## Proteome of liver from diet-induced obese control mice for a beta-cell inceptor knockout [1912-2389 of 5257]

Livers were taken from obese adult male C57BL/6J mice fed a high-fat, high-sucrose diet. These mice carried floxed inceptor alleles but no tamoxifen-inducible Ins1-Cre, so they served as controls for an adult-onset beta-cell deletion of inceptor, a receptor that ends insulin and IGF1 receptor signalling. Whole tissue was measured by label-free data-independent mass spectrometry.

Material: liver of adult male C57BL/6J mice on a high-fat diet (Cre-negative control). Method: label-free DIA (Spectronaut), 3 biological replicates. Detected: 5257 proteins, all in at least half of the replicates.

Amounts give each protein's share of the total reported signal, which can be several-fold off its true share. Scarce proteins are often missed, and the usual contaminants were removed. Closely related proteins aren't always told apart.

rank	symbol	share (ppm)	found_in
1912	Map1s	58	3/3
1913	Vat1	58	3/3
1914	Rtf2	57	3/3
1915	Atad1	57	3/3
1916	Azgp1	57	3/3
1917	Tardbp	57	3/3
1918	Anxa11	57	3/3
1919	Ruvbl1	57	3/3
1920	Cbx3	57	3/3
1921	Kpna1	57	3/3
1922	Atp6v0a1	57	3/3
1923	Mul1	57	3/3
1924	Pkp2	57	3/3
1925	Mat2b	57	3/3
1926	Apom	57	3/3
1927	Pgpep1	57	2/3
1928	Kpnb1	57	3/3
1929	Pdcd6	57	3/3
1930	Frg1	57	3/3
1931	Rtn4ip1	57	3/3
1932	Rigi	57	3/3
1933	Kng2	57	3/3
1934	Dynlt3	57	3/3
1935	Mrpl44	57	3/3
1936	Paqr9	56	3/3
1937	Wdr91	56	3/3
1938	Cyp39a1	56	3/3
1939	Coq10a	56	3/3
1940	Cdk5rap3	56	3/3
1941	Pus10	56	3/3
1942	Dcaf7	56	3/3
1943	Nmnat3	56	3/3
1944	Mrps25	56	3/3
1945	Phka1	56	3/3
1946	Manba	56	3/3
1947	Pex10	56	3/3
1948	Fdxr	56	3/3
1949	Osbpl8	56	3/3
1950	Snx15	56	3/3
1951	Pccb	56	3/3
1952	Naalad2	56	3/3
1953	Fam210b	56	3/3
1954	Cyp17a1	56	3/3
1955	Hspa1l	56	3/3
1956	Sfpq	56	3/3
1957	Rbm4/Rbm4b	56	3/3
1958	Mrps5	56	3/3
1959	Prorsd1	56	3/3
1960	Slc4a4	56	3/3
1961	Rab7a	55	3/3
1962	Ube2m	55	3/3
1963	Itih2	55	3/3
1964	Gss	55	3/3
1965	Brcc3	55	3/3
1966	Parp9	55	3/3
1967	Ube2i	55	3/3
1968	Copz1	55	3/3
1969	Serpinb1a	55	3/3
1970	Ruvbl2	55	3/3
1971	Tpt1	55	3/3
1972	Flii	55	3/3
1973	C1s1	55	3/3
1974	Dpysl2	55	3/3
1975	Gpihbp1	55	3/3
1976	Ptbp3	55	3/3
1977	Lamtor1	55	3/3
1978	Ldlr	55	3/3
1979	Ppp6c	55	3/3
1980	Ndufa11	55	3/3
1981	Ramac	54	2/3
1982	Larp1	54	3/3
1983	Snap29	54	3/3
1984	Nagk	54	3/3
1985	Aldh1a3	54	3/3
1986	Ufm1	54	3/3
1987	MGI:2146908	54	3/3
1988	Lnpep	54	3/3
1989	Cnbp	54	3/3
1990	Crat	54	3/3
1991	Gm4951	54	3/3
1992	Smpd2	54	3/3
1993	Gps1	54	3/3
1994	Dctn1	54	3/3
1995	Dnaja1	54	3/3
1996	Thoc7	54	3/3
1997	Bola2	54	3/3
1998	Trmt2a	54	3/3
1999	Fubp3	54	3/3
2000	Papss1	54	3/3
2001	B2m	54	3/3
2002	Rhot2	53	3/3
2003	Wdr5	53	3/3
2004	Ogt	53	3/3
2005	2900026A02Rik	53	3/3
2006	Setd3	53	3/3
2007	Cisd2	53	3/3
2008	Acyp1	53	3/3
2009	Cul4b	53	3/3
2010	Bcs1l	53	3/3
2011	Tfr2	53	3/3
2012	Snrpd1	53	3/3
2013	Calm1/Calm2/Calm3	53	3/3
2014	Sec16b	53	3/3
2015	Drg1	53	3/3
2016	Capzb	53	3/3
2017	Csnk2a1	53	3/3
2018	Rsu1	53	3/3
2019	Inhca	53	3/3
2020	Acox3	53	3/3
2021	Znf330	53	3/3
2022	Bckdk	53	3/3
2023	Pex1	53	3/3
2024	Ipo4	53	3/3
2025	Rgs3	53	3/3
2026	Snx18	53	3/3
2027	Mia3	53	3/3
2028	Wars2	53	3/3
2029	Igbp1	53	3/3
2030	Smpdl3a	52	3/3
2031	Alg11	52	3/3
2032	Acot8	52	3/3
2033	Lmna	52	3/3
2034	Snrpd3	52	3/3
2035	Eipr1	52	3/3
2036	Sepsecs	52	3/3
2037	Lims2	52	3/3
2038	Snrnp40	52	3/3
2039	Elovl2	52	3/3
2040	Psmg1	52	3/3
2041	Sec62	52	3/3
2042	Dctn2	52	3/3
2043	Psma2	52	3/3
2044	Lpin1	52	3/3
2045	Smarca5	52	3/3
2046	Pigt	52	3/3
2047	Pes1	52	3/3
2048	Pde2a	52	3/3
2049	Agmo	52	3/3
2050	Fbxo6	52	3/3
2051	Pnn	52	3/3
2052	Septin2	52	3/3
2053	Dnajc2	52	3/3
2054	Amy1	52	3/3
2055	Rpp25l	52	3/3
2056	Czib	52	3/3
2057	RtcA	52	3/3
2058	Txndc15	51	3/3
2059	Amdhd2	51	3/3
2060	Dtx3l	51	3/3
2061	Hpcal1	51	3/3
2062	Gigyf1	51	3/3
2063	Ndufb4	51	3/3
2064	Dnajc7	51	3/3
2065	Hmox1	51	3/3
2066	Psme3	51	3/3
2067	Ptgr2	51	3/3
2068	Xpo5	51	3/3
2069	Slc10a1	51	3/3
2070	Itih4	51	3/3
2071	Dnajc13	51	3/3
2072	Rae1	51	3/3
2073	Dync1i2	51	3/3
2074	Gnas	51	3/3
2075	Lpgat1	51	3/3
2076	Txndc9	51	3/3
2077	Plin3	51	3/3
2078	C8g	51	3/3
2079	Prpf4	51	3/3
2080	Pdcd5	51	3/3
2081	Mapk8ip3	50	3/3
2082	Mgam	50	3/3
2083	Uba1	50	3/3
2084	Kif5b	50	3/3
2085	Nans	50	3/3
2086	Gars1	50	3/3
2087	Slc26a1	50	3/3
2088	Clic4	50	3/3
2089	Msn	50	3/3
2090	Art4	50	3/3
2091	Metap2	50	3/3
2092	Fkbp5	50	3/3
2093	Dad1	50	3/3
2094	Rbm47	50	3/3
2095	Dnajc28	50	3/3
2096	Trabd	50	3/3
2097	Nnmt	50	3/3
2098	Hykk	50	3/3
2099	Cnpy3	50	3/3
2100	Dhrs7b	50	3/3
2101	Man2a1	50	3/3
2102	Twf2	50	3/3
2103	Cybb	50	3/3
2104	Ranbp3	50	3/3
2105	Cog7	50	3/3
2106	Pex5	50	3/3
2107	Pgam2	50	3/3
2108	Epb41l5	50	3/3
2109	Ythdc1	50	3/3
2110	Ranbp2	50	3/3
2111	Hint3	50	3/3
2112	Nup88	50	3/3
2113	Gstt2	50	3/3
2114	Eif2d	50	3/3
2115	Mrps30	50	3/3
2116	Ampd2	50	3/3
2117	Slc35e1	49	3/3
2118	Vps26a	49	3/3
2119	Abcg5	49	3/3
2120	Dctn5	49	3/3
2121	Cpsf3	49	3/3
2122	C8b	49	3/3
2123	Nedd4	49	3/3
2124	Naa10	49	3/3
2125	L3hypdh	49	3/3
2126	Aup1	49	3/3
2127	Mrps9	49	3/3
2128	Enpp1	49	3/3
2129	Babam1	49	3/3
2130	Galk2	49	3/3
2131	Adnp	49	3/3
2132	Nudt8	49	3/3
2133	Nudt10/Nudt11	49	3/3
2134	Anapc2	49	3/3
2135	Gdi1	49	3/3
2136	C4b	49	3/3
2137	Tars2	49	3/3
2138	Nup62	49	3/3
2139	Npc1	49	3/3
2140	Mbd3	49	3/3
2141	Fam114a2	49	3/3
2142	Fam98c	49	3/3
2143	Parp12	49	3/3
2144	Mapk1	49	3/3
2145	Ppm1f	49	3/3
2146	Helz2	49	3/3
2147	Cep170b	49	3/3
2148	Siae	49	3/3
2149	Zmpste24	49	3/3
2150	Cenpv	48	3/3
2151	Sympk	48	3/3
2152	Ogfod2	48	3/3
2153	Pgap1	48	3/3
2154	Cisd3	48	3/3
2155	Cdc42bpb	48	3/3
2156	Mrps24	48	3/3
2157	Rab43	48	3/3
2158	Timm29	48	3/3
2159	Hprt1	48	3/3
2160	Trmt61a	48	3/3
2161	Spg21	48	3/3
2162	Ybx3	48	3/3
2163	Tbc1d8b	48	3/3
2164	Dnajc3	48	3/3
2165	Bccip	48	3/3
2166	Mrpl1	48	3/3
2167	Fis1	48	3/3
2168	Pid1	48	3/3
2169	Bmp2k	48	3/3
2170	Cab39l	48	3/3
2171	Col1a1	48	3/3
2172	Prrc2a	48	3/3
2173	Gak	48	3/3
2174	Tpp2	48	3/3
2175	Mrpl38	48	3/3
2176	Ndufaf1	48	3/3
2177	Fggy	48	3/3
2178	Cpsf1	48	3/3
2179	Ap1s1	48	3/3
2180	Ppp6r1	48	3/3
2181	Itih3	47	3/3
2182	Usp30	47	3/3
2183	Gstm7	47	3/3
2184	Gpat3	47	3/3
2185	Stard5	47	3/3
2186	Tha1	47	3/3
2187	Mprip	47	3/3
2188	Dym	47	3/3
2189	Tmem214	47	3/3
2190	Cyfip1	47	3/3
2191	Mib1	47	3/3
2192	Emilin1	47	3/3
2193	Cnot9	47	3/3
2194	Fars2	47	3/3
2195	Anp32a	47	3/3
2196	Sec13	47	3/3
2197	Phka2	47	3/3
2198	Mvd	47	3/3
2199	Abhd16a	47	3/3
2200	Bad	47	3/3
2201	Wdr45	47	3/3
2202	Sil1	47	3/3
2203	Upp2	47	3/3
2204	Ivns1abp	47	3/3
2205	Dennd5b	47	3/3
2206	Hccs	47	3/3
2207	Sh2d3c	47	3/3
2208	Grpel1	46	3/3
2209	G3bp2	46	3/3
2210	Gosr1	46	3/3
2211	Shroom2	46	3/3
2212	Ighg1	46	3/3
2213	Tmpo	46	3/3
2214	Creld2	46	3/3
2215	Rars2	46	3/3
2216	Xpo1	46	3/3
2217	Rab2a	46	3/3
2218	Ifi211	46	3/3
2219	Tfg	46	3/3
2220	Rex1bd	46	3/3
2221	Sorbs3	46	3/3
2222	Cd36	46	3/3
2223	Eif3g	46	3/3
2224	Eif3m	46	3/3
2225	Rab9a	46	3/3
2226	Gid8	46	3/3
2227	Coq7	46	3/3
2228	Fmc1	46	3/3
2229	Cyp2u1	46	3/3
2230	Pip4k2b	46	3/3
2231	Timm8b	46	3/3
2232	Rcc2	46	3/3
2233	Gcsh	46	3/3
2234	Abcd1	46	3/3
2235	Nfia	46	3/3
2236	Parva	46	3/3
2237	Ncstn	46	3/3
2238	Lars2	46	3/3
2239	Enpp2	45	2/3
2240	Uevld	45	3/3
2241	Zw10	45	3/3
2242	Sbds	45	3/3
2243	Gtf2i	45	3/3
2244	Clec4f	45	3/3
2245	Cald1	45	3/3
2246	Nelfb	45	3/3
2247	Ptrh2	45	3/3
2248	Lamp2	45	3/3
2249	Bag6	45	3/3
2250	Gmpr2	45	3/3
2251	Fdx2	45	3/3
2252	Rpl36a	45	3/3
2253	Ehd2	45	3/3
2254	Ndufb8	45	3/3
2255	Dazap1	45	3/3
2256	Pak1ip1	45	3/3
2257	Tuba8	45	2/3
2258	Mrpl3	45	3/3
2259	Pmm2	45	3/3
2260	Akap13	45	3/3
2261	Gns	45	3/3
2262	Picalm	45	3/3
2263	Lgals3bp	45	3/3
2264	Mrpl33	45	3/3
2265	Umps	45	3/3
2266	Gda	45	3/3
2267	Mtdh	45	3/3
2268	Psmb1	45	3/3
2269	Shc1	45	3/3
2270	Sptbn2	45	3/3
2271	Akt2	45	3/3
2272	Nudt4	45	3/3
2273	Znf598	45	3/3
2274	Exoc1	45	3/3
2275	Pex19	45	3/3
2276	Pdk2	45	3/3
2277	Fubp1	45	3/3
2278	Rftn2	45	2/3
2279	Tmed5	45	3/3
2280	Cyp20a1	45	3/3
2281	Plod3	45	3/3
2282	Cherp	45	3/3
2283	Osbpl11	44	3/3
2284	Lyve1	44	3/3
2285	Nisch	44	3/3
2286	Usp19	44	3/3
2287	Sc5d	44	3/3
2288	Cdc5l	44	3/3
2289	Fscn1	44	3/3
2290	Rsl1d1	44	3/3
2291	Gatc	44	3/3
2292	Gatd1	44	3/3
2293	Bbox1	44	3/3
2294	Tpr	44	3/3
2295	Phykpl	44	3/3
2296	Atp11a	44	3/3
2297	Atxn2l	44	3/3
2298	Gemin5	44	3/3
2299	Napa	44	3/3
2300	Acaca	44	3/3
2301	Apoh	44	3/3
2302	Actr1b	44	3/3
2303	Emc2	44	3/3
2304	Lipt2	44	3/3
2305	Csde1	44	3/3
2306	Igkv6-17	44	3/3
2307	Iqgap2	44	3/3
2308	Baz1b	44	3/3
2309	Tcp1	44	3/3
2310	Plec	44	3/3
2311	Abcb4	44	3/3
2312	Pex39	44	3/3
2313	Cpne1	43	3/3
2314	Tmod2	43	2/3
2315	Pdpk1	43	3/3
2316	Des	43	3/3
2317	Pum1	43	3/3
2318	Ube2a	43	3/3
2319	Npm1	43	3/3
2320	Myo1b	43	3/3
2321	Pafah1b3	43	3/3
2322	Actbl2	43	3/3
2323	Rdh16	43	3/3
2324	Tmem167a	43	3/3
2325	Eif5	43	3/3
2326	Sf3a3	43	3/3
2327	Atg14	43	3/3
2328	Adss2	43	3/3
2329	Stat6	43	3/3
2330	Fam210a	43	3/3
2331	Trmu	43	3/3
2332	Pitrm1	43	3/3
2333	Mydgf	43	3/3
2334	Nckap1	43	3/3
2335	Septin7	43	3/3
2336	Hpca	43	3/3
2337	Bysl	43	3/3
2338	Rgl3	43	3/3
2339	Dxo	43	3/3
2340	Tufm	43	3/3
2341	Get4	43	3/3
2342	Rbm12	43	3/3
2343	Xpo7	42	3/3
2344	Txnrd1	42	3/3
2345	Stim2	42	3/3
2346	Usp14	42	3/3
2347	Mrps23	42	3/3
2348	Tbc1d13	42	3/3
2349	Lrrfip2	42	3/3
2350	Hlcs	42	3/3
2351	Armt1	42	3/3
2352	Hexa	42	3/3
2353	Stub1	42	3/3
2354	Dhx36	42	3/3
2355	Gpx4	42	3/3
2356	Dhx30	42	3/3
2357	Arfgap1	42	3/3
2358	Mcu	42	3/3
2359	Cfi	42	3/3
2360	Col14a1	42	3/3
2361	Myl6	42	3/3
2362	Tyw1	42	3/3
2363	Cab39	42	3/3
2364	Me2	42	3/3
2365	Rxra	42	3/3
2366	Celf1	42	3/3
2367	C6	42	3/3
2368	Pdxdc1	42	3/3
2369	Cask	42	3/3
2370	Raph1	42	3/3
2371	Ascc3	42	3/3
2372	Alyref	42	3/3
2373	Rbp1	41	3/3
2374	Rala	41	3/3
2375	Mavs	41	3/3
2376	Osbpl9	41	3/3
2377	Gpam	41	3/3
2378	Tars3	41	3/3
2379	Nup160	41	3/3
2380	F5	41	3/3
2381	Psmb3	41	3/3
2382	Eftud2	41	3/3
2383	Nagpa	41	3/3
2384	Srpra	41	3/3
2385	Supv3l1	41	3/3
2386	Csnk1d	41	3/3
2387	Cd38	41	3/3
2388	Gtf2f1	41	3/3
2389	Hp	41	3/3